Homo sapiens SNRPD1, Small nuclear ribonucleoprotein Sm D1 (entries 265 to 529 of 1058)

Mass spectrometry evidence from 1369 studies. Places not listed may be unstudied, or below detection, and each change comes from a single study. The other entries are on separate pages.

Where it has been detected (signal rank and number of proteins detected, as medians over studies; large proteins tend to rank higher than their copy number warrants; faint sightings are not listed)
- organotypic epidermis  no. 820 of 6700 (1 study)
- Hep3B2.1-7 cells  no. 810 of 6600 (1 study)
- macrophages  no. 600 of 3600 (2 studies, 430 to 770)
- Huh7 cells  no. 840 of 7000 (12 studies, middle half 360 to 1300)
- Huh-7 Lunet cells  no. 520 of 2700 (1 study)
- PNT1A cells  no. 730 of 5300 (1 study)
- KM12SM cells  no. 820 of 6700 (1 study)
- HSB-2 cells  no. 580 of 3300 (1 study)
- glioblastoma stem cells  no. 550 of 2900 (2 studies, 180 to 910)
- iPSC-derived cardiomyocytes  no. 690 of 4600 (8 studies, middle half 460 to 850)
- MCF10A cells  no. 590 of 3400 (9 studies, middle half 550 to 750)
- HPB-ALL cells  no. 580 of 3200 (1 study)
- OCI-AML3 cells  no. 670 of 4300 (3 studies, 120 to 1400)
- OE33 cells  no. 690 of 4600 (2 studies, 430 to 960)
- Caco-2 cells  no. 690 of 4500 (7 studies, 350 to 4100)
- HPNE cells  no. 730 of 4900 (1 study)
- LOUCY cells  no. 620 of 3600 (1 study)
- NIH:OVCAR-3 cells  no. 730 of 4900 (1 study)
- HaCaT cells  no. 500 of 2300 (10 studies, middle half 390 to 1100)
- THP-1 cells  no. 710 of 4600 (18 studies, middle half 440 to 1000)
- ovarian tumor  no. 890 of 7300 (3 studies, 620 to 1000)
- NCI-H1975 cells  no. 770 of 5500 (2 studies, 760 to 780)
- head and neck squamous cell carcinoma tumor  no. 1000 of 9200 (1 study)
- umbilical vein endothelial cells  no. 670 of 4100 (6 studies, 500 to 1100)
- lung microvascular endothelial cells  no. 710 of 4600 (1 study)
- amniotic fluid cells  no. 550 of 2700 (1 study)
- SNU-387 cells  no. 840 of 6300 (2 studies, 420 to 1300)
- A549 cells  no. 840 of 6300 (23 studies, middle half 520 to 1400)
- cytotrophoblast progenitor cells  no. 570 of 2900 (1 study)
- MEG-01 cells  no. 910 of 7300 (2 studies, 830 to 990)
- PC-3 cells  no. 850 of 6400 (9 studies, middle half 740 to 1300)
- pancreatic cancer cells  no. 840 of 6300 (3 studies, 440 to 1200)
- kidney endothelial cells  no. 990 of 8500 (1 study)
- ACHN cells  no. 630 of 3400 (1 study)
- T cells  no. 670 of 3900 (6 studies, 210 to 780)
- SeAx cells  no. 630 of 3500 (1 study)
- HEL92.1.7 cells  no. 820 of 5800 (1 study)
- low-grade serous ovarian cancer cells  no. 630 of 3400 (1 study)
- U2OS cells  no. 740 of 4700 (19 studies, middle half 340 to 1300)
- PC-3 and PC-3M cells  no. 560 of 2600 (1 study)
- iPSC-derived endothelial cells  no. 890 of 6700 (1 study)
- DLD-1 cells  no. 670 of 3800 (9 studies, middle half 580 to 1000)
- high-grade glioma  no. 640 of 3500 (2 studies, 69 to 1200)
- pluripotent stem cells  no. 820 of 5600 (1 study)
- LUHMES cells  no. 750 of 4700 (2 studies, 340 to 1200)
- KG-1 cells  no. 850 of 6000 (1 study)
- SK-N-SH cells (Homo sapiens with West Nile virus)  no. 620 of 3200 (1 study)
- AC16 cells  no. 880 of 6500 (2 studies, 880 to 890)
- SUIT-2 cells  no. 530 of 2300 (2 studies, 430 to 620)
- transplanted colon organoids  no. 750 of 4700 (1 study)
- SK-N-SH cells (Homo sapiens with Japanese encephalitis virus)  no. 620 of 3200 (1 study)
- lung endothelial cells  no. 1000 of 8500 (1 study)
- dermal interstitial fluid  no. 400 of 1300 (1 study)
- U251 cells  no. 820 of 5400 (3 studies, 700 to 1200)
- blood outgrowth endothelial cells  no. 1000 of 8300 (1 study)
- NCI-H2030 cells  no. 830 of 5600 (2 studies, 370 to 1300)
- liver endothelial cells  no. 1000 of 8400 (1 study)
- DKFZ-BT40 cells  no. 840 of 5600 (1 study)
- SET-2 cells  no. 860 of 5900 (1 study)
- brain microvascular endothelial cells  no. 780 of 4900 (5 studies, 630 to 1500)
- mature monocyte-derived dendritic cells  no. 690 of 3800 (1 study)
- pelvis bone marrow  no. 840 of 5500 (1 study)
- liver metastasis  no. 950 of 7000 (1 study)
- acute myeloid leukemia cells  no. 740 of 4300 (1 study)
- U-87 MG cells  no. 980 of 7400 (3 studies, 910 to 1300)
- prostate cancer cells  no. 1000 of 8400 (2 studies, 280 to 1800)
- ECRF24 cells  no. 660 of 3300 (1 study)
- OCI-AML2 cells  no. 830 of 5200 (2 studies, 550 to 1100)
- umbilical cord blood  no. 530 of 2200 (1 study)
- EGI-1 cells  no. 870 of 5800 (1 study)
- diffuse intrinsic pontine glioma cells  no. 590 of 2600 (1 study)
- SK-OV-3 cells  no. 760 of 4400 (4 studies, 480 to 1700)
- monocytes (Homo sapiens with Zika virus)  no. 620 of 2800 (1 study)
- induced neurons  no. 960 of 6700 (4 studies, 590 to 3500)
- pancreas  no. 790 of 4500 (5 studies, 460 to 830)
- KG-1a cells  no. 900 of 6000 (1 study)
- H226 cells  no. 660 of 3100 (1 study)
- T47D cells  no. 720 of 3800 (7 studies, 160 to 3300)
- PANC-1 and stellate cell co-culture  no. 550 of 2200 (1 study)
- KURAMOCHI cells  no. 840 of 5100 (1 study)
- foreskin fibroblasts  no. 640 of 3000 (3 studies, 580 to 3600)
- breast tumor  no. 720 of 3700 (8 studies, middle half 400 to 1300)
- coronary artery endothelial cells  no. 740 of 3900 (4 studies, 230 to 1400)
- gastric cancer cell lines  no. 1000 of 7500 (1 study)
- lymph node  no. 530 of 2000 (1 study)
- skull bone marrow  no. 790 of 4300 (1 study)
- ML-2 cells  no. 910 of 5800 (1 study)
- ME-1 cells  no. 910 of 5800 (1 study)
- N/TERT-1 keratinocytes  no. 1000 of 6900 (1 study)
- bone marrow leukemic blasts  no. 560 of 2200 (1 study)
- brain  no. 860 of 5100 (3 studies, 820 to 1300)
- SNU-423 cells  no. 980 of 6600 (1 study)
- LS174T cells  no. 840 of 4700 (2 studies, 590 to 1100)
- KARPAS-45 cells  no. 710 of 3400 (1 study)
- HUVEC  no. 970 of 6300 (6 studies, 600 to 3900)
- CaOV3 cells  no. 870 of 5000 (1 study)
- CD8+ T cells  no. 640 of 2800 (2 studies, 330 to 960)
- hepatic stellate cells  no. 980 of 6400 (1 study)
- EA.hy926 cells  no. 1100 of 7900 (2 studies, 990 to 1200)
- MCF7-TR cells  no. 690 of 3100 (1 study)
- AMO-1 cells  no. 780 of 3900 (2 studies, 690 to 870)
- SQ20B cells  no. 700 of 3200 (1 study)
- BT12 cells  no. 600 of 2400 (1 study)
- endothelial colony forming cells  no. 1100 of 8300 (1 study)
- pancreatic tumor epithelium  no. 700 of 3200 (1 study)
- 786-O cells  no. 410 of 1100 (2 studies, 360 to 460)
- RKO cells  no. 860 of 4700 (8 studies, middle half 730 to 1500)
- MNT-1 cells  no. 950 of 5800 (2 studies, 640 to 1300)
- Ewing sarcoma cells  no. 1100 of 7300 (1 study)
- keratinocytes  no. 810 of 4100 (6 studies, 420 to 1600)
- esophagus  no. 860 of 4600 (4 studies, 450 to 3500)
- bile duct  no. 860 of 4600 (1 study)
- mature monocyte-derived dendritic cells (Homo sapiens with human herpesvirus 2)  no. 790 of 3800 (1 study)
- epidermis  no. 610 of 2300 (3 studies, 500 to 910)
- colorectal tumor  no. 810 of 4000 (5 studies, 640 to 2000)
- monocyte-derived macrophages  no. 960 of 5700 (7 studies, 550 to 2000)
- UM-UC-3 cells  no. 820 of 4100 (2 studies, 780 to 870)
- RS4;11 cells  no. 980 of 5800 (1 study)
- glioblastoma cells  no. 910 of 5000 (6 studies, 240 to 2600)
- NCI-H838 cells  no. 720 of 3100 (1 study)
- A549 cells (Homo sapiens with Influenza A virus)  no. 1100 of 7100 (4 studies, 800 to 1200)
- UT-7 cells  no. 990 of 5900 (1 study)
- H1975 cells  no. 710 of 3000 (1 study)
- tumor pericytes  no. 980 of 5600 (1 study)
- mature monocyte-derived dendritic cells (Homo sapiens with human herpesvirus 1)  no. 800 of 3800 (1 study)
- EOL-1 cells  no. 1000 of 5900 (1 study)
- H1688 cells  no. 610 of 2200 (1 study)
- THP-1 macrophages  no. 910 of 4800 (8 studies, middle half 340 to 1200)
- iPSC-derived cortical neurons  no. 970 of 5500 (2 studies, 720 to 1200)
- ALL-SIL cells  no. 760 of 3300 (1 study)
- NCI-H292 cells  no. 600 of 2000 (1 study)
- SK-MEL-2 cells  no. 1100 of 6600 (1 study)
- Patu-T cells  no. 700 of 2800 (1 study)
- heart  no. 860 of 4200 (3 studies, 840 to 1400)
- A673 cells  no. 1000 of 5900 (2 studies, 740 to 1300)
- DKFZ-BT66 cells  no. 1000 of 5700 (1 study)
- bone marrow plasma cells  no. 840 of 3900 (1 study)
- monocyte-derived mature dendritic cells (Homo sapiens with Human alphaherpesvirus 2)  no. 830 of 3900 (1 study)
- trophectoderm stem cells  no. 740 of 3000 (1 study)
- SW1710 cells  no. 680 of 2500 (1 study)
- Kasumi-1 cells  no. 900 of 4500 (3 studies, 200 to 2200)
- LNCaP cells  no. 950 of 5000 (8 studies, middle half 360 to 1600)
- bone marrow  no. 840 of 3800 (2 studies, 70 to 1600)
- Mono-Mac-6 cells  no. 1000 of 6000 (1 study)
- AGS cells  no. 990 of 5300 (3 studies, 580 to 1200)
- testis  no. 610 of 2000 (1 study)
- skull  no. 880 of 4200 (2 studies, 850 to 920)
- N/TERT keratinocytes  no. 930 of 4700 (1 study)
- hTERT RPE-1 cells  no. 1200 of 7100 (3 studies, 660 to 4200)
- cardiac microtissue  no. 790 of 3300 (1 study)
- tonsil  no. 820 of 3600 (2 studies, 610 to 1000)
- carotid atherosclerotic plaque  no. 920 of 4400 (1 study)
- myotubes  no. 690 of 2500 (3 studies, 440 to 730)
- HPAF-II cells  no. 850 of 3800 (2 studies, 830 to 870)
- podocytes  no. 720 of 2700 (2 studies, 570 to 860)
- skin fibroblasts  no. 920 of 4400 (7 studies, 630 to 2100)
- ovary  no. 840 of 3600 (2 studies, 680 to 990)
- U937 cells  no. 1000 of 5400 (6 studies, 760 to 3300)
- WM-266-4 cells  no. 690 of 2500 (1 study)
- HPDE cells  no. 710 of 2500 (1 study)
- adipose tissue mast cells  no. 770 of 3000 (1 study)
- urinary bladder  no. 950 of 4600 (1 study)
- Expi293F cells  no. 820 of 3400 (1 study)
- hTERT-BJ-5ta fibroblasts  no. 680 of 2300 (1 study)
- OCI-AML5 cells  no. 1100 of 5900 (1 study)
- stem cell-derived cardiomyocyte aggregates  no. 900 of 4000 (1 study)
- Caki-2 cells  no. 650 of 2100 (2 studies, 490 to 810)
- iPSC-derived macrophages  no. 960 of 4500 (4 studies, 440 to 1500)
- ReN-derived astrocytes  no. 690 of 2300 (1 study)
- SD-1 cells  no. 1100 of 5700 (1 study)
- lung alveoli  no. 590 of 1700 (1 study)
- OE19 cells  no. 820 of 3200 (1 study)
- LPS141 cells  no. 1200 of 6600 (1 study)
- 22Rv1 cells  no. 1000 of 5100 (8 studies, middle half 600 to 1200)
- thoracic aorta  no. 1200 of 6800 (1 study)
- vertebra  no. 1100 of 5700 (1 study)
- myoblasts  no. 750 of 2700 (2 studies, 650 to 850)
- EBC-1 cells  no. 1000 of 5000 (2 studies, 420 to 1600)
- RH36 cells  no. 960 of 4300 (1 study)
- OECM-1 cells  no. 1200 of 6700 (1 study)
- ACH-3P cells  no. 750 of 2600 (1 study)
- HPAC cells  no. 730 of 2400 (3 studies, 640 to 1300)
- Capan-2 cells  no. 730 of 2400 (3 studies, 600 to 1000)
- pheochromocytoma cells  no. 890 of 3600 (1 study)
- fibroblastic foci  no. 540 of 1300 (1 study)
- A431/CCKBR cells  no. 890 of 3500 (1 study)
- dermis  no. 750 of 2500 (2 studies, 610 to 900)
- MDA-MB-231 cells  no. 970 of 4200 (33 studies, middle half 640 to 1700)
- C-33 A cells  no. 550 of 1400 (1 study)
- PL45 cells  no. 750 of 2500 (1 study)
- AsPC-1 cells  no. 950 of 4000 (3 studies, 420 to 3400)
- monocyte-derived mature dendritic cells  no. 940 of 3900 (1 study)
- myoblasts (Homo sapiens with Zika virus)  no. 870 of 3300 (1 study)
- mature scar  no. 570 of 1400 (1 study)
- granulosa cells  no. 970 of 4000 (4 studies, 820 to 3000)
- PL-21 cells  no. 1200 of 5700 (1 study)
- pancreatic islets  no. 1000 of 4700 (3 studies, 660 to 2200)
- low-density neutrophils  no. 870 of 3200 (1 study)
- skin mast cells  no. 830 of 2900 (1 study)
- SKM-1 cells  no. 1200 of 6000 (1 study)
- intestinal organoid monolayers (Homo sapiens with microbial community)  no. 1200 of 6300 (1 study)
- prostate cancer organoids  no. 1300 of 7100 (1 study)
- MM6 cells  no. 1200 of 5900 (1 study)
- cultured adipocytes  no. 1200 of 6000 (1 study)
- monocyte-derived mature dendritic cells (Homo sapiens with Human alphaherpesvirus 1)  no. 970 of 3900 (1 study)
- mammary gland  no. 480 of 950 (1 study)
- hematopoietic stem cells  no. 930 of 3500 (1 study)
- HBLAK cells  no. 780 of 2400 (1 study)
- cardiac organoids  no. 1100 of 5200 (2 studies, 520 to 1800)
- CFPAC-1 cells  no. 740 of 2200 (2 studies, 600 to 880)
- Tig120 fibroblasts  no. 930 of 3500 (1 study)
- hCMEC/D3 cells  no. 1200 of 5500 (2 studies, 690 to 1700)
- Caco-2 cells (Homo sapiens with Severe acute respiratory syndrome coronavirus 2)  no. 1100 of 5100 (4 studies, 740 to 2500)
- astrocytes (Homo sapiens with Human immunodeficiency virus 1 with Severe acute respiratory syndrome coronavirus 2)  no. 1200 of 5600 (1 study)
- breast cell lines  no. 780 of 2300 (1 study)
- dermal fibroblasts  no. 1200 of 5700 (9 studies, middle half 900 to 1400)
- lung tumor  no. 1100 of 4700 (5 studies, 610 to 1600)
- Ewing sarcoma xenograft tumors (Homo sapiens with Mus musculus)  no. 1200 of 5600 (1 study)
- iPSC-derived astrocytes  no. 1400 of 6800 (4 studies, 1100 to 2700)
- C-28/I2 cells  no. 1000 of 3800 (1 study)
- medulloblastoma  no. 1400 of 7700 (2 studies, 480 to 2400)
- iPSC-derived microglia  no. 920 of 3100 (3 studies, 840 to 1000)
- prostate tumor xenograft  no. 640 of 1500 (1 study)
- 451Lu cells  no. 1000 of 4000 (1 study)
- WM239A cells  no. 1400 of 7200 (1 study)
- colon  no. 1100 of 4300 (7 studies, 700 to 3100)
- Huh7 cells (Homo sapiens with Severe acute respiratory syndrome coronavirus 2)  no. 1300 of 5900 (2 studies, 820 to 1800)
- RPTEC/TERT1 cells  no. 970 of 3300 (2 studies, 860 to 1100)
- BT-549 cells  no. 1200 of 4800 (3 studies, 1100 to 3200)
- mesenchymal stem cells  no. 1200 of 5100 (4 studies, 310 to 2100)
- adrenal gland  no. 1300 of 6300 (3 studies, 890 to 2000)
- iPSC-derived dopaminergic neurons  no. 1600 of 8800 (1 study)
- kidney  no. 930 of 3000 (7 studies, 670 to 1300)
- cortical organoids  no. 1200 of 4800 (5 studies, 680 to 2700)
- frontal cortex  no. 1300 of 5500 (2 studies, 1200 to 1300)
- LM3 cells  no. 1200 of 5300 (1 study)
- astrocytes  no. 1100 of 4000 (3 studies, 750 to 1200)
- T-ALL cells  no. 1200 of 4800 (2 studies, 41 to 2400)
- breast lobules  no. 520 of 900 (1 study)
- iPSC-derived astrocytes (Homo sapiens with JC polyomavirus)  no. 1500 of 7600 (1 study)
- LX-2 cells  no. 1500 of 7300 (2 studies, 580 to 2400)
- H292 cells  no. 720 of 1700 (1 study)
- placenta  no. 790 of 2000 (2 studies, 640 to 940)
- aortic valve  no. 1100 of 3800 (1 study)
- colon mucosa  no. 1100 of 3700 (4 studies, 880 to 1500)
- SUIT-2.028 cells  no. 740 of 1700 (1 study)
- OVCAR-8 cells  no. 1100 of 4100 (2 studies, 150 to 2100)
- GAMG cells  no. 1500 of 7000 (2 studies, 1100 to 1900)
- placenta barrier model  no. 1500 of 7000 (1 study)
- VM-Cub-1 cells  no. 880 of 2400 (1 study)
- alveolar type 2 epithelial cells  no. 910 of 2600 (1 study)
- HSC-6 cells  no. 1000 of 3200 (1 study)
- H1792 cells  no. 970 of 2900 (1 study)
- upper respiratory tract swabs (Homo sapiens with Severe acute respiratory syndrome coronavirus 2)  no. 630 of 1200 (1 study)
- BT40 cells  no. 1200 of 4600 (1 study)
- iPSC-derived myoblasts  no. 1400 of 5700 (1 study)
- thyroid  no. 800 of 1900 (2 studies, 570 to 1000)
- placental villi (Homo sapiens with Zika virus)  no. 1000 of 3200 (1 study)
- skeletal muscle myotubes  no. 1100 of 3400 (2 studies, 600 to 1500)
- cancer cell lines  no. 1500 of 6900 (2 studies, 640 to 2400)
- LS1034 cells  no. 1600 of 7900 (1 study)
- exocrine pancreas parenchyma  no. 910 of 2500 (1 study)
- CD4+ CAR-T cells  no. 1300 of 5100 (1 study)
- bone marrow mesenchymal stem cells  no. 1200 of 4000 (3 studies, 530 to 4900)
- SK-MEL-28 cells  no. 1500 of 7000 (2 studies, 680 to 2400)